Small metabolites and fatty acids in human A549 lung carcinoma cells under standard culture

A549 is a lung adenocarcinoma line, classed as non-small cell lung cancer, that carries an activating KRAS mutation. These cells were kept in standard DMEM with 10% fetal bovine serum as the unstarved reference in a study of how cytosolic acetyl-CoA controls mitophagy. Cell extracts were profiled by gas chromatography-mass spectrometry with electron ionisation, covering amino acids, TCA cycle acids, free fatty acids and sterols.

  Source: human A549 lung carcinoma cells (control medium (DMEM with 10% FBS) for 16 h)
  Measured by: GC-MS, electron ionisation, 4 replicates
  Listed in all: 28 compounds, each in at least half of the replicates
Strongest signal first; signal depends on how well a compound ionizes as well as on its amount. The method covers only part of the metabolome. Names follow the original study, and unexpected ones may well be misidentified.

Rank	Name
1	Glutamic acid
2	Cholesterol
3	FA 16:0
4	Glutamine
5	FA 18:0
6	Isoleucine
7	Leucine
8	Glycine
9	Valine
10	Phenylalanine
11	Serine
12	Aspartic acid
13	Methionine
14	FA 12:0
15	Tryptophan
16	FA 18:3
17	Fumaric acid
18	Proline
19	Citric acid
20	Malic acid
21	Cysteine
22	Succinic acid
23	Asparagine
24	Lysine
25	Threonine
26	FA 20:4
27	cis-Aconitic acid
28	FA 14:1

Glutamate, cholesterol and lathosterol give the largest peaks, followed by palmitic acid, glutamine, stearic acid and the branched-chain amino acids. Peak areas from electron-ionisation GC-MS depend on each compound's derivatisation and fragmentation, so the order reflects detector response as much as concentration.